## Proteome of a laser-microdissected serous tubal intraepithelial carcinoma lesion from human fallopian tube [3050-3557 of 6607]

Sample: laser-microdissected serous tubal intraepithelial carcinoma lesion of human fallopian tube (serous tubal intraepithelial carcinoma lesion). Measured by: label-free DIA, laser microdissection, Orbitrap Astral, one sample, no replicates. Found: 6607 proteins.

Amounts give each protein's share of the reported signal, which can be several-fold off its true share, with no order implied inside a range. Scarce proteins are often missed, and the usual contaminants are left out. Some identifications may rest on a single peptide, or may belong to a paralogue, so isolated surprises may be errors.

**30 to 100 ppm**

| Gene name | Protein name |
| --- | --- |
| A2M | Alpha-2-macroglobulin |
| AACS | Acetoacetyl-CoA synthetase |
| AATF | Protein AATF |
| ABR | Active breakpoint cluster region-related protein |
| ABRAXAS2 | BRISC complex subunit Abraxas 2 |
| ACOX3 | Peroxisomal acyl-coenzyme A oxidase 3 |
| ACSS1 | Acetyl-coenzyme A synthetase 2-like, mitochondrial |
| ACTR6 | Actin-related protein 6 |
| ADNP | Activity-dependent neuroprotector homeobox protein |
| AGT | Angiotensinogen |
| AHDC1 | Transcription factor Gibbin |
| ALDH1A2 | Retinal dehydrogenase 2 |
| ALDH3B1 | Aldehyde dehydrogenase family 3 member B1 |
| ALG10 | Dol-P-Glc:Glc(2)Man(9)GlcNAc(2)-PP-Dol alpha-1,2-glucosyltransferase |
| ANKHD1 | Ankyrin repeat and KH domain-containing protein 1 |
| ANKZF1 | tRNA endonuclease ANKZF1 |
| AP1G2 | AP-1 complex subunit gamma-like 2 |
| APOA4 | Apolipoprotein A-IV |
| APOE | Apolipoprotein E |
| APPL2 | DCC-interacting protein 13-beta |
| ARAF | Serine/threonine-protein kinase A-Raf |
| ARFGEF1 | Brefeldin A-inhibited guanine nucleotide-exchange protein 1 |
| ARG1 | Arginase-1 |
| ARMC8 | Armadillo repeat-containing protein 8 |
| ARMCX3 | Armadillo repeat-containing X-linked protein 3 |
| ARPIN | Arpin |
| ASMTL | Probable bifunctional dTTP/UTP pyrophosphatase/methyltransferase protein |
| ATAD2 | ATPase family AAA domain-containing protein 2 |
| ATG16L1 | Autophagy-related protein 16-1 |
| ATP2B1 | Plasma membrane calcium-transporting ATPase 1 |
| ATP6V1B1 | V-type proton ATPase subunit B, kidney isoform |
| ATPAF1 | ATP synthase mitochondrial F1 complex assembly factor 1 |
| AUP1 | Lipid droplet-regulating VLDL assembly factor AUP1 |
| AVIL | Advillin |
| AVL9 | Late secretory pathway protein AVL9 homolog |
| B3GAT3 | Galactosylgalactosylxylosylprotein 3-beta-glucuronosyltransferase 3 |
| B4GALT1 | Beta-1,4-galactosyltransferase 1 |
| BAG1 | BAG family molecular chaperone regulator 1 |
| BCAP29 | B-cell receptor-associated protein 29 |
| BCCIP | BRCA2 and CDKN1A-interacting protein |
| BCL2L13 | Bcl-2-like protein 13 |
| BCL9 | B-cell CLL/lymphoma 9 protein |
| BICD2 | Protein bicaudal D homolog 2 |
| BIRC6 | Dual E2 ubiquitin-conjugating enzyme/E3 ubiquitin-protein ligase BIRC6 |
| BLOC1S1 | Biogenesis of lysosome-related organelles complex 1 subunit 1 |
| BOD1L1 | Biorientation of chromosomes in cell division protein 1-like 1 |
| BORCS5 | BLOC-1-related complex subunit 5 |
| BRD7 | Bromodomain-containing protein 7 |
| C11orf68 | UPF0696 protein C11orf68 |
| C2CD5 | C2 domain-containing protein 5 |
| C2orf49 | Ashwin |
| C6orf163 | Uncharacterized protein C6orf163 |
| CA3 | Carbonic anhydrase 3 |
| CACUL1 | CDK2-associated and cullin domain-containing protein 1 |
| CADM4 | Cell adhesion molecule 4 |
| CARHSP1 | Calcium-regulated heat-stable protein 1 |
| CAV1 | Caveolin-1 |
| CAVIN1 | Caveolae-associated protein 1 |
| CBFB | Core-binding factor subunit beta |
| CBLL1 | E3 ubiquitin-protein ligase Hakai |
| CCDC186 | Coiled-coil domain-containing protein 186 |
| CCDC57 | Coiled-coil domain-containing protein 57 |
| CCDC9 | Coiled-coil domain-containing protein 9 |
| CCDC90B | Coiled-coil domain-containing protein 90B, mitochondrial |
| CCDC93 | Coiled-coil domain-containing protein 93 |
| CDC23 | Cell division cycle protein 23 homolog |
| CDC40 | Pre-mRNA-processing factor 17 |
| CDC42BPB | Serine/threonine-protein kinase MRCK beta |
| CDKN2AIP | CDKN2A-interacting protein |
| CELSR1 | Cadherin EGF LAG seven-pass G-type receptor 1 |
| CFDP1 | Craniofacial development protein 1 |
| CLCC1 | Chloride channel CLIC-like protein 1 |
| CLK2 | Dual specificity protein kinase CLK2 |
| CLPB | Mitochondrial disaggregase |
| CLTA | Clathrin light chain A |
| CLYBL | Citramalyl-CoA lyase, mitochondrial |
| CNN2 | Calponin-2 |
| CNOT7 | CCR4-NOT transcription complex subunit 7 |
| CNOT9 | CCR4-NOT transcription complex subunit 9 |
| COA7 | Cytochrome c oxidase assembly factor 7 |
| COG3 | Conserved oligomeric Golgi complex subunit 3 |
| COG6 | Conserved oligomeric Golgi complex subunit 6 |
| COQ7 | NADPH-dependent 3-demethoxyubiquinone 3-hydroxylase, mitochondrial |
| CORO7 | Coronin-7 |
| CPM | Carboxypeptidase M |
| CPOX | Oxygen-dependent coproporphyrinogen-III oxidase, mitochondrial |
| CRIPT | Cysteine-rich PDZ-binding protein |
| CRTC1 | CREB-regulated transcription coactivator 1 |
| CSNK1D | Casein kinase I isoform delta |
| CSNK1G3 | Casein kinase I isoform gamma-3 |
| CSNK2B | Casein kinase II subunit beta |
| CTH | Cystathionine gamma-lyase |
| CTPS1 | CTP synthase 1 |
| CUL7 | Cullin-7 |
| CWC22 | Pre-mRNA-splicing factor CWC22 homolog |
| CYHR1 | Cysteine and histidine-rich protein 1 |
| CYP20A1 | Cytochrome P450 20A1 |
| CYP4B1 | Cytochrome P450 4B1 |
| D2HGDH | D-2-hydroxyglutarate dehydrogenase, mitochondrial |
| DCAF1 | DDB1- and CUL4-associated factor 1 |
| DCLK1 | Serine/threonine-protein kinase DCLK1 |
| DCUN1D1 | DCN1-like protein 1 |
| DDR1 | Epithelial discoidin domain-containing receptor 1 |
| DDX41 | Probable ATP-dependent RNA helicase DDX41 |
| DECR2 | Peroxisomal 2,4-dienoyl-CoA reductase [(3E)-enoyl-CoA-producing] |
| DENND2B | DENN domain-containing protein 2B |
| DENND4C | DENN domain-containing protein 4C |
| DES | Desmin |
| DHRS7B | Dehydrogenase/reductase SDR family member 7B |
| DHX16 | Pre-mRNA-splicing factor ATP-dependent RNA helicase DHX16 |
| DHX30 | ATP-dependent RNA helicase DHX30 |
| DHX35 | Probable ATP-dependent RNA helicase DHX35 |
| DHX36 | ATP-dependent DNA/RNA helicase DHX36 |
| DHX37 | Probable ATP-dependent RNA helicase DHX37 |
| DHX57 | Putative ATP-dependent RNA helicase DHX57 |
| DIMT1 | Dimethyladenosine transferase |
| DIP2B | Disco-interacting protein 2 homolog B |
| DLGAP4 | Disks large-associated protein 4 |
| DMAC1 | Distal membrane-arm assembly complex protein 1 |
| DNAAF5 | Dynein axonemal assembly factor 5 |
| DNAJB11 | DnaJ homolog subfamily B member 11 |
| DNAJB4 | DnaJ homolog subfamily B member 4 |
| DNAJC13 | DnaJ homolog subfamily C member 13 |
| DNPH1 | 5-hydroxymethyl-dUMP N-hydrolase |
| DOCK1 | Dedicator of cytokinesis protein 1 |
| DOCK6 | Dedicator of cytokinesis protein 6 |
| DPY19L3 | Protein C-mannosyl-transferase DPY19L3 |
| DR1 | Protein Dr1 |
| DUS3L | tRNA-dihydrouridine(47) synthase [NAD(P)(+)]-like |
| DUSP11 | RNA/RNP complex-1-interacting phosphatase |
| DUSP12 | Dual specificity protein phosphatase 12 |
| ECHDC2 | Enoyl-CoA hydratase domain-containing protein 2, mitochondrial |
| EDC3 | Enhancer of mRNA-decapping protein 3 |
| EED | Polycomb protein EED |
| EHD2 | EH domain-containing protein 2 |
| EHF | ETS homologous factor |
| EHMT1 | Histone-lysine N-methyltransferase EHMT1 |
| EHMT2 | Histone-lysine N-methyltransferase EHMT2 |
| EIF3I | Eukaryotic translation initiation factor 3 subunit I |
| EIF4E2 | Eukaryotic translation initiation factor 4E type 2 |
| EIF6 | Eukaryotic translation initiation factor 6 |
| ELF3 | ETS-related transcription factor Elf-3 |
| ELL | RNA polymerase II elongation factor ELL |
| ELP1 | Elongator complex protein 1 |
| ELP2 | Elongator complex protein 2 |
| EMC2 | ER membrane protein complex subunit 2 |
| EMC4 | ER membrane protein complex subunit 4 |
| ENDOG | Endonuclease G, mitochondrial |
| ENO2 | Gamma-enolase |
| EP300 | Histone acetyltransferase p300 |
| EPB41L1 | Band 4.1-like protein 1 |
| EPB41L5 | Band 4.1-like protein 5 |
| ERLIN1 | Erlin-1 |
| ETFDH | Electron transfer flavoprotein-ubiquinone oxidoreductase, mitochondrial |
| EXOC7 | Exocyst complex component 7 |
| EXOSC3 | Exosome complex component RRP40 |
| EXT2 | Exostosin-2 |
| FAHD2A | Oxaloacetate tautomerase FAHD2A, mitochondrial |
| FAM107B | Protein FAM107B |
| FAM169A | Soluble lamin-associated protein of 75 kDa |
| FAM20B | Glycosaminoglycan xylosylkinase |
| FAM83H | Protein FAM83H |
| FAM8A1 | Protein FAM8A1 |
| FASTKD2 | FAST kinase domain-containing protein 2, mitochondrial |
| FBLIM1 | Filamin-binding LIM protein 1 |
| FDFT1 | Squalene synthase |
| FES | Tyrosine-protein kinase Fes/Fps |
| FGG | Fibrinogen gamma chain |
| FHIP1A | FHF complex subunit HOOK-interacting protein 1A |
| FHIT | Bis(5'-adenosyl)-triphosphatase |
| FMR1 | Fragile X messenger ribonucleoprotein 1 |
| FOXJ3 | Forkhead box protein J3 |
| FOXRED1 | FAD-dependent oxidoreductase domain-containing protein 1 |
| G3BP2 | Ras GTPase-activating protein-binding protein 2 |
| GAK | Cyclin-G-associated kinase |
| GALE | UDP-glucose 4-epimerase |
| GCFC2 | Intron Large complex component GCFC2 |
| GEMIN5 | Gem-associated protein 5 |
| GET4 | Golgi to ER traffic protein 4 homolog |
| GFM1 | Elongation factor G, mitochondrial |
| GFM2 | Ribosome-releasing factor 2, mitochondrial |
| GGT3P | Putative glutathione hydrolase 3 proenzyme |
| GIMAP4 | GTPase IMAP family member 4 |
| GLA | Alpha-galactosidase A |
| GLE1 | mRNA export factor GLE1 |
| GLG1 | Golgi apparatus protein 1 |
| GLI4 | Zinc finger protein GLI4 |
| GLMN | Glomulin |
| GLTP | Glycolipid transfer protein |
| GNL3L | Guanine nucleotide-binding protein-like 3-like protein |
| GOLGA3 | Golgin subfamily A member 3 |
| GOLGA4 | Golgin subfamily A member 4 |
| GOLPH3 | Golgi phosphoprotein 3 |
| GOLPH3L | Golgi phosphoprotein 3-like |
| GPC1 | Glypican-1 |
| GPR107 | Protein GPR107 |
| GPX4 | Phospholipid hydroperoxide glutathione peroxidase GPX4 |
| GRAMD4 | GRAM domain-containing protein 4 |
| GREB1 | Protein GREB1 |
| GSTZ1 | Maleylacetoacetate isomerase |
| GTF2A2 | Transcription initiation factor IIA subunit 2 |
| HAX1 | HCLS1-associated protein X-1 |
| HDAC6 | Protein deacetylase HDAC6 |
| HDGFL3 | Hepatoma-derived growth factor-related protein 3 |
| HDHD5 | Haloacid dehalogenase-like hydrolase domain-containing 5 |
| HIP1R | Huntingtin-interacting protein 1-related protein |
| HK2 | Hexokinase-2 |
| HLA-C | HLA class I histocompatibility antigen, C alpha chain |
| HLCS | Biotin--protein ligase |
| HMGCS1 | Hydroxymethylglutaryl-CoA synthase, cytoplasmic |
| HPCAL1 | Hippocalcin-like protein 1 |
| HPS6 | BLOC-2 complex member HPS6 |
| HSDL1 | Inactive hydroxysteroid dehydrogenase-like protein 1 |
| HSF1 | Heat shock factor protein 1 |
| HSP90AB4P | Putative heat shock protein HSP 90-beta 4 |
| IDUA | Alpha-L-iduronidase |
| IFT140 | Intraflagellar transport protein 140 homolog |
| IGF2BP2 | Insulin-like growth factor 2 mRNA-binding protein 2 |
| IGLL5 | Immunoglobulin lambda-like polypeptide 5 |
| IMPDH1 | Inosine-5'-monophosphate dehydrogenase 1 |
| ING3 | Inhibitor of growth protein 3 |
| INIP | SOSS complex subunit C |
| INTS14 | Integrator complex subunit 14 |
| INTS7 | Integrator complex subunit 7 |
| IPO9 | Importin-9 |
| IRGQ | Immunity-related GTPase family Q protein |
| ISCA2 | Iron-sulfur cluster assembly 2 homolog, mitochondrial |
| ITGA2 | Integrin alpha-2 |
| ITGB6 | Integrin beta-6 |
| ITSN1 | Intersectin-1 |
| KDELR1 | ER lumen protein-retaining receptor 1 |
| KDM5A | Lysine-specific demethylase 5A |
| KIDINS220 | Kinase D-interacting substrate of 220 kDa |
| KIFBP | KIF-binding protein |
| KNG1 | Kininogen-1 |
| KNOP1 | Lysine-rich nucleolar protein 1 |
| KNTC1 | Kinetochore-associated protein 1 |
| LEMD3 | Inner nuclear membrane protein Man1 |
| LIPA | Lysosomal acid lipase/cholesteryl ester hydrolase |
| LNPEP | Leucyl-cystinyl aminopeptidase |
| LPCAT3 | Lysophospholipid acyltransferase 5 |
| LRIG1 | Leucine-rich repeats and immunoglobulin-like domains protein 1 |
| LRRC8E | Volume-regulated anion channel subunit LRRC8E |
| LSG1 | Large subunit GTPase 1 homolog |
| LXN | Latexin |
| MAN2A1 | Alpha-mannosidase 2 |
| MAN2B1 | Lysosomal alpha-mannosidase |
| MAP3K7 | Mitogen-activated protein kinase kinase kinase 7 |
| MAPK3 | Mitogen-activated protein kinase 3 |
| MARK2 | Serine/threonine-protein kinase MARK2 |
| MBD1 | Methyl-CpG-binding domain protein 1 |
| MBNL1 | Muscleblind-like protein 1 |
| MCEE | Methylmalonyl-CoA epimerase, mitochondrial |
| MCM4 | DNA replication licensing factor MCM4 |
| MEAF6 | Chromatin modification-related protein MEAF6 |
| MED18 | Mediator of RNA polymerase II transcription subunit 18 |
| MED24 | Mediator of RNA polymerase II transcription subunit 24 |
| METTL14 | N(6)-adenosine-methyltransferase non-catalytic subunit METTL14 |
| METTL26 | Methyltransferase-like 26 |
| METTL3 | N(6)-adenosine-methyltransferase catalytic subunit METTL3 |
| MICAL1 | [F-actin]-monooxygenase MICAL1 |
| MIEN1 | Migration and invasion enhancer 1 |
| MIS12 | Protein MIS12 homolog |
| MKKS | Alternative protein MKKS |
| MLF2 | Myeloid leukemia factor 2 |
| MOB3A | MOB kinase activator 3A |
| MORC3 | MORC family CW-type zinc finger protein 3 |
| MRPL32 | Large ribosomal subunit protein bL32m |
| MRPL35 | Large ribosomal subunit protein bL35m |
| MRPL44 | Large ribosomal subunit protein mL44 |
| MRPL55 | Large ribosomal subunit protein mL55 |
| MRPS2 | Small ribosomal subunit protein uS2m |
| MTX1 | Metaxin-1 |
| MYCBP2 | E3 ubiquitin-protein ligase MYCBP2 |
| MYH11 | Myosin-11 |
| NBAS | NBAS subunit of NRZ tethering complex |
| NCCRP1 | F-box only protein 50 |
| NCEH1 | Neutral cholesterol ester hydrolase 1 |
| NCK2 | Cytoplasmic protein NCK2 |
| NCOR2 | Nuclear receptor corepressor 2 |
| NDC1 | Nucleoporin NDC1 |
| NDRG3 | Protein NDRG3 |
| NDUFA3 | NADH dehydrogenase [ubiquinone] 1 alpha subcomplex subunit 3 |
| NDUFAF2 | NADH dehydrogenase [ubiquinone] 1 alpha subcomplex assembly factor 2 |
| NDUFB6 | NADH dehydrogenase [ubiquinone] 1 beta subcomplex subunit 6 |
| NDUFS4 | NADH dehydrogenase [ubiquinone] iron-sulfur protein 4, mitochondrial |
| NEIL2 | Endonuclease 8-like 2 |
| NFASC | Neurofascin |
| NFIA | Nuclear factor 1 A-type |
| NFS1 | Cysteine desulfurase |
| NFU1 | NFU1 iron-sulfur cluster scaffold homolog, mitochondrial |
| NID1 | Nidogen-1 |
| NIPSNAP1 | Protein NipSnap homolog 1 |
| NKAP | NF-kappa-B-activating protein |
| NKRF | NF-kappa-B-repressing factor |
| NMI | N-myc-interactor |
| NOP14 | Nucleolar protein 14 |
| NOP16 | Nucleolar protein 16 |
| NRBP2 | Nuclear receptor-binding protein 2 |
| NRF1 | Nuclear respiratory factor 1 |
| NSD3 | Histone-lysine N-methyltransferase NSD3 |
| NT5C2 | Cytosolic purine 5'-nucleotidase |
| NUBPL | Iron-sulfur cluster transfer protein NUBPL |
| NUDT2 | Bis(5'-nucleosyl)-tetraphosphatase [asymmetrical] |
| NUDT9 | ADP-ribose pyrophosphatase, mitochondrial |
| NXN | Nucleoredoxin |
| OCRL | Inositol polyphosphate 5-phosphatase OCRL |
| OMA1 | Metalloendopeptidase OMA1, mitochondrial |
| OPTN | Optineurin |
| ORC2 | Origin recognition complex subunit 2 |
| ORC4 | Origin recognition complex subunit 4 |
| ORM2 | Alpha-1-acid glycoprotein 2 |
| OSBPL8 | Oxysterol-binding protein-related protein 8 |
| OSBPL9 | Oxysterol-binding protein-related protein 9 |
| OSGEP | tRNA N6-adenosine threonylcarbamoyltransferase |
| OTUD6B | Deubiquitinase OTUD6B |
| OTUD7B | OTU domain-containing protein 7B |
| OTULIN | Ubiquitin thioesterase otulin |
| P4HA2 | Prolyl 4-hydroxylase subunit alpha-2 |
| PAK4 | Serine/threonine-protein kinase PAK 4 |
| PARS2 | Probable proline--tRNA ligase, mitochondrial |
| PATL1 | Protein PAT1 homolog 1 |
| PAXBP1 | PAX3- and PAX7-binding protein 1 |
| PCYT2 | Ethanolamine-phosphate cytidylyltransferase |
| PDK4 | [Pyruvate dehydrogenase (acetyl-transferring)] kinase isozyme 4, mitochondrial |
| PES1 | Pescadillo homolog |
| PEX19 | Peroxisomal biogenesis factor 19 |
| PFDN4 | Prefoldin subunit 4 |
| PGM5 | Phosphoglucomutase-like protein 5 |
| PHAX | Phosphorylated adapter RNA export protein |
| PHKG2 | Phosphorylase b kinase gamma catalytic chain, liver/testis isoform |
| PICALM | Phosphatidylinositol-binding clathrin assembly protein |
| PIH1D1 | PIH1 domain-containing protein 1 |
| PIK3R4 | Phosphoinositide 3-kinase regulatory subunit 4 |
| PIN4 | Peptidyl-prolyl cis-trans isomerase NIMA-interacting 4 |
| PITPNB | Phosphatidylinositol transfer protein beta isoform |
| PLEKHF2 | Pleckstrin homology domain-containing family F member 2 |
| PLEKHG4 | Puratrophin-1 |
| PLSCR4 | Phospholipid scramblase 4 |
| PLXNB1 | Plexin-B1 |
| PMM2 | Phosphomannomutase 2 |
| POLB | DNA polymerase beta |
| POLR1E | DNA-directed RNA polymerase I subunit RPA49 |
| POLR3A | DNA-directed RNA polymerase III subunit RPC1 |
| POM121 | Nuclear envelope pore membrane protein POM 121 |
| POMGNT2 | Protein O-linked-mannose beta-1,4-N-acetylglucosaminyltransferase 2 |
| PON2 | Serum paraoxonase/arylesterase 2 |
| POP7 | Ribonuclease P protein subunit p20 |
| PPFIA1 | Liprin-alpha-1 |
| PPIL2 | RING-type E3 ubiquitin-protein ligase PPIL2 |
| PPM1A | Protein phosphatase 1A |
| PPP1R10 | Serine/threonine-protein phosphatase 1 regulatory subunit 10 |
| PPP1R2/PPP1R2B | Protein phosphatase inhibitor 2 |
| PPP2R5E | Serine/threonine-protein phosphatase 2A 56 kDa regulatory subunit epsilon isoform |
| PPP4R2 | Serine/threonine-protein phosphatase 4 regulatory subunit 2 |
| PPP6C | Serine/threonine-protein phosphatase 6 catalytic subunit |
| PRCC | Proline-rich protein PRCC |
| PRKAG1 | 5'-AMP-activated protein kinase subunit gamma-1 |
| PRMT6 | Protein arginine N-methyltransferase 6 |
| PRPF39 | Pre-mRNA-processing factor 39 |
| PRPF40B | Pre-mRNA-processing factor 40 homolog B |
| PRPS2 | Ribose-phosphate pyrophosphokinase 2 |
| PRPSAP2 | Phosphoribosyl pyrophosphate synthase-associated protein 2 |
| PSAT1 | Phosphoserine aminotransferase |
| PSMB10 | Proteasome subunit beta type-10 |
| PSMG2 | Proteasome assembly chaperone 2 |
| PSMG3 | Proteasome assembly chaperone 3 |
| PTPN1 | Tyrosine-protein phosphatase non-receptor type 1 |
| PTPN2 | Tyrosine-protein phosphatase non-receptor type 2 |
| PWP1 | Periodic tryptophan protein 1 homolog |
| QTRT2 | Queuine tRNA-ribosyltransferase accessory subunit 2 |
| RAB34 | Ras-related protein Rab-34 |
| RAB3D | Ras-related protein Rab-3D |
| RAB3GAP2 | Rab3 GTPase-activating protein non-catalytic subunit |
| RAB4A | Ras-related protein Rab-4A |
| RAB6D/RAB6C | Ras-related protein Rab-6D |
| RAD23A | UV excision repair protein RAD23 homolog A |
| RANBP9 | Ran-binding protein 9 |
| RBM15B | Putative RNA-binding protein 15B |
| RBMS1 | RNA-binding motif, single-stranded-interacting protein 1 |
| RCOR1 | REST corepressor 1 |
| RFX5 | DNA-binding protein RFX5 |
| RGS10 | Regulator of G-protein signaling 10 |
| RIDA | 2-iminobutanoate/2-iminopropanoate deaminase |
| RIPK3 | Receptor-interacting serine/threonine-protein kinase 3 |
| RMDN1 | Regulator of microtubule dynamics protein 1 |
| RNASEH2C | Ribonuclease H2 subunit C |
| RNF31 | E3 ubiquitin-protein ligase RNF31 |
| RPAP3 | RNA polymerase II-associated protein 3 |
| RPL19 | Large ribosomal subunit protein eL19 |
| RPP25L | Ribonuclease P protein subunit p25-like protein |
| RPS6KA1 | Ribosomal protein S6 kinase alpha-1 |
| RREB1 | Ras-responsive element-binding protein 1 |
| RRP8 | Ribosomal RNA-processing protein 8 |
| RSU1 | Ras suppressor protein 1 |
| RUSF1 | RUS family member 1 |
| SAMD1 | Sterile alpha motif domain-containing protein 1 |
| SAMD9 | Sterile alpha motif domain-containing protein 9 |
| SCAF8 | SR-related and CTD-associated factor 8 |
| SCAMP3 | Secretory carrier-associated membrane protein 3 |
| SCGB2A1 | Mammaglobin-B |
| SDR9C7 | Short-chain dehydrogenase/reductase family 9C member 7 |
| SEC24A | Protein transport protein Sec24A |
| SEC24B | Protein transport protein Sec24B |
| SELENOS | Selenoprotein S |
| SELENOT | Thioredoxin reductase-like selenoprotein T |
| SENP8 | Sentrin-specific protease 8 |
| SERPINA12 | Serpin A12 |
| SERPINB8 | Serpin B8 |
| SETD1A | Histone-lysine N-methyltransferase SETD1A |
| SH3BGRL3 | SH3 domain-binding glutamic acid-rich-like protein 3 |
| SHROOM3 | Protein Shroom3 |
| SIRT3 | NAD-dependent protein deacetylase sirtuin-3, mitochondrial |
| SLC12A2 | Solute carrier family 12 member 2 |
| SLC27A4 | Long-chain fatty acid transport protein 4 |
| SLC37A4 | Glucose-6-phosphate exchanger SLC37A4 |
| SLX9 | Ribosome biogenesis protein SLX9 homolog |
| SMAP2 | Stromal membrane-associated protein 2 |
| SMC5 | Structural maintenance of chromosomes protein 5 |
| SNX30 | Sorting nexin-30 |
| SNX6 | Sorting nexin-6 |
| SORT1 | Sortilin |
| SPG21 | Maspardin |
| SPIN1 | Spindlin-1 |
| SPON1 | Spondin-1 |
| SRP54 | Signal recognition particle subunit SRP54 |
| SRPRB | Signal recognition particle receptor subunit beta |
| SSBP3 | Single-stranded DNA-binding protein 3 |
| SSU72 | RNA polymerase II subunit A C-terminal domain phosphatase SSU72 |
| STING1 | Stimulator of interferon genes protein |
| STK3 | Serine/threonine-protein kinase 3 |
| STK38 | Serine/threonine-protein kinase 38 |
| STRN3 | Striatin-3 |
| STX8 | Syntaxin-8 |
| STXBP1 | Syntaxin-binding protein 1 |
| SVIL | Supervillin |
| SYNE1 | Nesprin-1 |
| SYNJ2 | Synaptojanin-2 |
| TACO1 | Translational activator of cytochrome c oxidase 1 |
| TAF9B | Transcription initiation factor TFIID subunit 9B |
| TANGO2 | Transport and Golgi organization protein 2 homolog |
| TANK | TRAF family member-associated NF-kappa-B activator |
| TASOR2 | Protein TASOR 2 |
| TATDN1 | Deoxyribonuclease TATDN1 |
| TBC1D1 | TBC1 domain family member 1 |
| TBC1D30 | TBC1 domain family member 30 |
| TBCC | Tubulin-specific chaperone C |
| TCF7 | Transcription factor 7 |
| TERF2IP | Telomeric repeat-binding factor 2-interacting protein 1 |
| TIMM21 | Mitochondrial import inner membrane translocase subunit Tim21 |
| TIMM29 | Mitochondrial import inner membrane translocase subunit Tim29 |
| TIMP1 | Metalloproteinase inhibitor 1 |
| TMCO1 | Calcium load-activated calcium channel |
| TMEM128 | Transmembrane protein 128 |
| TMEM214 | Transmembrane protein 214 |
| TMEM63A | Mechanosensitive cation channel TMEM63A |
| TMEM68 | DGAT1/2-independent enzyme synthesizing storage lipids |
| TMTC3 | Protein O-mannosyl-transferase TMTC3 |
| TNFAIP8L1 | Tumor necrosis factor alpha-induced protein 8-like protein 1 |
| TOM1L1 | TOM1-like protein 1 |
| TPPP | Tubulin polymerization-promoting protein |
| TPT1 | Translationally-controlled tumor protein |
| TRIM3 | Tripartite motif-containing protein 3 |
| TRMT1L | tRNA (guanine(27)-N(2))-dimethyltransferase |
| TRPM4 | Transient receptor potential cation channel subfamily M member 4 |
| TRUB1 | Pseudouridylate synthase TRUB1 |
| TSFM | Elongation factor Ts, mitochondrial |
| TSGA10 | Testis-specific gene 10 protein |
| TSR1 | Pre-rRNA-processing protein TSR1 homolog |
| TTC38 | Tetratricopeptide repeat protein 38 |
| TUT7 | Terminal uridylyltransferase 7 |
| TWF1 | Twinfilin-1 |
| TXLNA | Alpha-taxilin |
| UACA | Uveal autoantigen with coiled-coil domains and ankyrin repeats |
| UCHL3 | Ubiquitin carboxyl-terminal hydrolase isozyme L3 |
| UFC1 | Ubiquitin-fold modifier-conjugating enzyme 1 |
| UNG | Uracil-DNA glycosylase |
| URM1 | Ubiquitin-related modifier 1 |
| USF2 | Upstream stimulatory factor 2 |
| USP19 | Ubiquitin carboxyl-terminal hydrolase 19 |
| USP4 | Ubiquitin carboxyl-terminal hydrolase 4 |
| USP8 | Ubiquitin carboxyl-terminal hydrolase 8 |
| UTP25 | U3 small nucleolar RNA-associated protein 25 homolog |
| UTRN | Utrophin |
| VANGL1 | Vang-like protein 1 |
| VAT1 | Synaptic vesicle membrane protein VAT-1 homolog |
| VCPIP1 | Deubiquitinating protein VCPIP1 |
| VPS13C | Intermembrane lipid transfer protein VPS13C |
| VPS33B | Vacuolar protein sorting-associated protein 33B |
| VPS51 | Vacuolar protein sorting-associated protein 51 homolog |
| WASH3P/WASH2P | Putative WAS protein family homolog 3 |
| WASHC5 | WASH complex subunit 5 |
| WDR25 | WD repeat-containing protein 25 |
| WDR55 | WD repeat-containing protein 55 |
| WDR89 | WD repeat-containing protein 89 |
| WFS1 | Wolframin |
| WRN | Bifunctional 3'-5' exonuclease/ATP-dependent helicase WRN |
| XPO5 | Exportin-5 |
| YARS2 | Tyrosine--tRNA ligase, mitochondrial |
| ZBTB10 | Zinc finger and BTB domain-containing protein 10 |
| ZFAND1 | AN1-type zinc finger protein 1 |
| ZFHX3 | Zinc finger homeobox protein 3 |
| ZMYND8 | MYND-type zinc finger-containing chromatin reader ZMYND8 |
| ZNF185 | Zinc finger protein 185 |
| ZNF219 | Zinc finger protein 219 |
| ZNF579 | Zinc finger protein 579 |
| ZNF687 | Zinc finger protein 687 |
| ZRANB2 | Zinc finger Ran-binding domain-containing protein 2 |